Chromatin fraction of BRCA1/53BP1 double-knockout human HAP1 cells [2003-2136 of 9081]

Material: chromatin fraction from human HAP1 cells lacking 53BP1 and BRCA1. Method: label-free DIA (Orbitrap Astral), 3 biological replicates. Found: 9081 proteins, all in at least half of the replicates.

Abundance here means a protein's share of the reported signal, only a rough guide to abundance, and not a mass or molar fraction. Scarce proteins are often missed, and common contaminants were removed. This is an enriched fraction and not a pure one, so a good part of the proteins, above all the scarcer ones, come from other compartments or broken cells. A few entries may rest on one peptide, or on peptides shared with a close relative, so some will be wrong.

| gene | description | amount (ppm) | usual location |
| --- | --- | --- | --- |
| TRRAP | Transformation/transcription domain-associated protein | 52 | nucleus |
| ITM2C | Integral membrane protein 2C | 51 | lysosome and cell membrane |
| HDHD5 | Haloacid dehalogenase-like hydrolase domain-containing 5 | 51 |  |
| COPS5 | COP9 signalosome complex subunit 5 | 51 | cytoplasm and cytosol |
| FRG1 | Protein FRG1 | 51 | nucleus and cajal body |
| CDC73 | Parafibromin | 51 | nucleus |
| PPP1R7 | Protein phosphatase 1 regulatory subunit 7 | 51 | nucleus |
| SETD1A | Histone-lysine N-methyltransferase SETD1A | 51 | nucleus and chromosome |
| RAB23 | Ras-related protein Rab-23 | 51 | cell membrane and cytoplasm |
| NDUFB6 | NADH dehydrogenase [ubiquinone] 1 beta subcomplex subunit 6 | 51 | mitochondrion |
| MIPEP | Mitochondrial intermediate peptidase | 51 | mitochondrion |
| AKAP1 | A-kinase anchor protein 1, mitochondrial | 51 | mitochondrion |
| DNM2/DNM1 | Dynamin-2 | 51 | cytoplasm and cytoskeleton |
| GPC3 | Glypican-3 | 51 | cell membrane |
| ERH | Enhancer of rudimentary homolog | 51 | nucleus |
| COPS4 | COP9 signalosome complex subunit 4 | 51 | cytoplasm and nucleus |
| INTS13 | Integrator complex subunit 13 | 51 | nucleus and cytoplasm |
| DCLK1 | Serine/threonine-protein kinase DCLK1 | 51 |  |
| HCCS | Holocytochrome c-type synthase | 51 | mitochondrion and membrane |
| PINX1 | PIN2/TERF1-interacting telomerase inhibitor 1 | 51 | nucleus and nucleolus |
| LARP7 | La-related protein 7 | 51 | nucleus and nucleoplasm |
| PHF2 | Lysine-specific demethylase PHF2 | 51 | nucleus and nucleolus |
| PRRC2C | Protein PRRC2C | 51 | cytoplasm and stress granule |
| CPSF2 | Cleavage and polyadenylation specificity factor subunit 2 | 51 | nucleus |
| RBMS1/RBMS3 | RNA-binding motif, single-stranded-interacting protein 1 | 50 | nucleus |
| NOC3L | Nucleolar complex protein 3 homolog | 50 | nucleus and nucleolus |
| ARMT1 | Damage-control phosphatase ARMT1 | 50 |  |
| UGGT1 | UDP-glucose:glycoprotein glucosyltransferase 1 | 50 | endoplasmic reticulum |
| ACAT2 | Acetyl-CoA acetyltransferase, cytosolic | 50 | cytoplasm and cytosol |
| MXRA7 | Matrix-remodeling-associated protein 7 | 50 | membrane |
| RPS29 | Small ribosomal subunit protein uS14 | 50 | cytoplasm and cytosol |
| AP3M1 | AP-3 complex subunit mu-1 | 50 | Golgi and cytoplasmic vesicle membrane |
| DIDO1 | Death-inducer obliterator 1 | 50 | cytoplasm and nucleus |
| GNE | Bifunctional UDP-N-acetylglucosamine 2-epimerase/N-acetylmannosamine kinase | 50 | cytoplasm and cytosol |
| THOC3 | THO complex subunit 3 | 50 | nucleus |
| UTP25 | U3 small nucleolar RNA-associated protein 25 homolog | 50 | nucleus and nucleolus |
| RAB3B | Ras-related protein Rab-3B | 50 | cell membrane and Golgi |
| CLN6 | Ceroid-lipofuscinosis neuronal protein 6 | 50 | endoplasmic reticulum |
| RBFOX2/RBFOX1 | RNA binding protein fox-1 homolog 2 | 50 | nucleus and cytoplasm |
| NMT1/NMT2 | Glycylpeptide N-tetradecanoyltransferase 1 | 50 | cytoplasm and cytosol |
| MRPS25 | Small ribosomal subunit protein mS25 | 50 | mitochondrion |
| COPS3 | COP9 signalosome complex subunit 3 | 50 | cytoplasm and nucleus |
| PATJ | InaD-like protein | 50 | cell junction and tight junction |
| RRP15 | RRP15-like protein | 50 |  |
| TMEM41B | Transmembrane protein 41B | 50 | endoplasmic reticulum and endomembrane system |
| SNAP23 | Synaptosomal-associated protein 23 | 50 | cell membrane and synapse |
| OSBPL9 | Oxysterol-binding protein-related protein 9 | 50 | late endosome membrane and Golgi |
| YTHDC1 | YTH domain-containing protein 1 | 50 | nucleus |
| ABCD1 | ATP-binding cassette sub-family D member 1 | 49 | peroxisome and mitochondrion |
| MRPL44 | Large ribosomal subunit protein mL44 | 49 | mitochondrion |
| TXNL4A | Thioredoxin-like protein 4A | 49 | nucleus |
| GNA13/GNAQ/GNA12/… | Guanine nucleotide-binding protein subunit alpha-13 | 49 | cell membrane and melanosome |
| L1RE1 | LINE-1 retrotransposable element ORF1 protein | 49 | nucleus and nucleolus |
| SMAD3/SMAD2/SMAD9 | Mothers against decapentaplegic homolog 3 | 49 | cytoplasm and nucleus |
| ZCCHC9 | Zinc finger CCHC domain-containing protein 9 | 49 | nucleus and nucleolus |
| FDXR | NADPH:adrenodoxin oxidoreductase, mitochondrial | 49 | mitochondrion |
| SLC26A6 | Solute carrier family 26 member 6 | 49 | cell membrane and apical cell membrane |
| CENPH | Centromere protein H | 49 | nucleus and chromosome |
| SUMO1 | Small ubiquitin-related modifier 1 | 49 | nucleus and cytoplasm |
| TARS2 | Threonine--tRNA ligase, mitochondrial | 49 | mitochondrion |
| UBXN7 | UBX domain-containing protein 7 | 49 | nucleus |
| OXSR1 | Serine/threonine-protein kinase OSR1 | 49 | cytoplasm |
| DIS3 | Exosome complex exonuclease RRP44 | 49 | cytoplasm and nucleus |
| SORD | Sorbitol dehydrogenase | 49 | mitochondrion and cell projection |
| NUDT16L1 | Tudor-interacting repair regulator protein | 49 | nucleus |
| DSG2 | Desmoglein-2 | 49 | cell membrane and cell junction |
| POLR1A | DNA-directed RNA polymerase I subunit RPA1 | 49 | nucleus and nucleolus |
| EZH2 | Histone-lysine N-methyltransferase EZH2 | 49 | nucleus |
| DNAJB1 | DnaJ homolog subfamily B member 1 | 49 | cytoplasm and nucleus |
| PTBP2 | Polypyrimidine tract-binding protein 2 | 49 | nucleus |
| SNX2 | Sorting nexin-2 | 49 | early endosome membrane and cell projection |
| FECH | Ferrochelatase, mitochondrial | 49 | mitochondrion |
| GSTK1 | Glutathione S-transferase kappa 1 | 49 | peroxisome |
| SPART | Spartin | 49 | cytoplasm and midbody |
| HEXA | Beta-hexosaminidase subunit alpha | 49 | lysosome |
| AASDHPPT | L-aminoadipate-semialdehyde dehydrogenase-phosphopantetheinyl transferase | 49 | cytoplasm and cytosol |
| LMO7 | LIM domain only protein 7 | 48 |  |
| EIF4A2 | Eukaryotic initiation factor 4A-II | 48 |  |
| HAUS7 | HAUS augmin-like complex subunit 7 | 48 | cytoplasm and cytoskeleton |
| IWS1 | Protein IWS1 homolog | 48 | nucleus |
| MAOA | Amine oxidase [flavin-containing] A | 48 | mitochondrion |
| ITPR3 | Inositol 1,4,5-trisphosphate-gated calcium channel ITPR3 | 48 | endoplasmic reticulum and cytoplasmic vesicle |
| BST2 | Bone marrow stromal antigen 2 | 48 | Golgi and cell membrane |
| CALD1 | Caldesmon | 48 | cytoplasm and cytoskeleton |
| OTX2 | Homeobox protein OTX2 | 48 | nucleus |
| PREB | Guanine nucleotide-exchange factor SEC12 | 48 | endoplasmic reticulum and nucleus |
| PBRM1 | Protein polybromo-1 | 48 | nucleus |
| APOO | MICOS complex subunit MIC26 | 48 | mitochondrion and secreted |
| NAE1 | NEDD8-activating enzyme E1 regulatory subunit | 48 | cell membrane |
| TRMT6 | tRNA (adenine(58)-N(1))-methyltransferase non-catalytic subunit TRM6 | 48 | nucleus |
| SIRT3 | NAD-dependent protein deacetylase sirtuin-3, mitochondrial | 48 | mitochondrion |
| CDYL | Chromodomain Y-like protein | 48 | nucleus and chromosome |
| ATG2A | Autophagy-related protein 2 homolog A | 48 | preautophagosomal structure membrane and lipid droplet |
| C19orf53 | Leydig cell tumor 10 kDa protein homolog | 48 |  |
| KRT8 | Keratin, type II cytoskeletal 8 | 48 | cytoplasm and nucleus |
| THEM6 | Protein THEM6 | 48 | secreted |
| UBE4A | Ubiquitin conjugation factor E4 A | 48 | cytoplasm |
| DRAP1 | Dr1-associated corepressor | 48 | nucleus |
| RAC1 | Ras-related C3 botulinum toxin substrate 1 | 48 | cell membrane and melanosome |
| RBM45 | RNA-binding protein 45 | 48 | cytoplasm and nucleus |
| UBE2M | NEDD8-conjugating enzyme Ubc12 | 48 |  |
| RPL8 | Large ribosomal subunit protein uL2 | 48 | cytoplasm |
| RRP7A | Ribosomal RNA-processing protein 7 homolog A | 48 | nucleus and nucleolus |
| PLOD1 | Procollagen-lysine,2-oxoglutarate 5-dioxygenase 1 | 47 | rough endoplasmic reticulum membrane |
| RPL22L1 | Ribosomal protein eL22-like | 47 |  |
| CD9 | CD9 antigen | 47 | cell membrane and membrane |
| MSH2 | DNA mismatch repair protein Msh2 | 47 | nucleus and chromosome |
| PLEKHG3 | Pleckstrin homology domain-containing family G member 3 | 47 | cytoplasm and cytoskeleton |
| ASCC3 | Activating signal cointegrator 1 complex subunit 3 | 47 | nucleus and cytoplasm |
| MRPL10 | Large ribosomal subunit protein uL10m | 47 | mitochondrion |
| CTNNAL1 | Alpha-catulin | 47 | cytoplasm and cytoskeleton |
| YIF1A | Protein YIF1A | 47 | endoplasmic reticulum and Golgi |
| LSG1 | Large subunit GTPase 1 homolog | 47 | cytoplasm and endoplasmic reticulum |
| NUCB2 | Nucleobindin-2 | 47 | Golgi and membrane |
| USP46 | Ubiquitin carboxyl-terminal hydrolase 46 | 47 | cytoplasm |
| INTS4 | Integrator complex subunit 4 | 47 | nucleus and cytoplasm |
| MRPL3 | Large ribosomal subunit protein uL3m | 47 | mitochondrion |
| PLOD3 | Multifunctional procollagen lysine hydroxylase and glycosyltransferase LH3 | 47 | rough endoplasmic reticulum and endoplasmic reticulum |
| AK4 | Adenylate kinase 4, mitochondrial | 47 | mitochondrion |
| MTA3 | Metastasis-associated protein MTA3 | 47 | nucleus and cytoplasm |
| STRN | Striatin | 47 | cytoplasm and membrane |
| KCT2 | Keratinocyte-associated transmembrane protein 2 | 47 | membrane |
| GPS1 | COP9 signalosome complex subunit 1 | 47 | cytoplasm and nucleus |
| METTL1 | tRNA (guanine-N(7)-)-methyltransferase | 47 | nucleus |
| TIMM23/TIMM23B | Mitochondrial import inner membrane translocase subunit Tim23 | 47 | mitochondrion |
| MARCHF5 | E3 ubiquitin-protein ligase MARCHF5 | 47 | mitochondrion and endoplasmic reticulum |
| RFC5 | Replication factor C subunit 5 | 47 | nucleus |
| MRPL18 | Large ribosomal subunit protein uL18m | 47 | mitochondrion |
| EXOSC5 | Exosome complex component RRP46 | 47 | nucleus and nucleolus |
| DCAF13 | DDB1- and CUL4-associated factor 13 | 47 | nucleus and nucleolus |
| BMS1 | Ribosome biogenesis protein BMS1 homolog | 47 | nucleus and nucleolus |
| NAA50 | N-alpha-acetyltransferase 50 | 47 | cytoplasm and nucleus |
| VEZT | Vezatin | 47 | cell membrane and cell projection |
| MAP2K1 | Dual specificity mitogen-activated protein kinase kinase 1 | 47 | cytoplasm and cytoskeleton |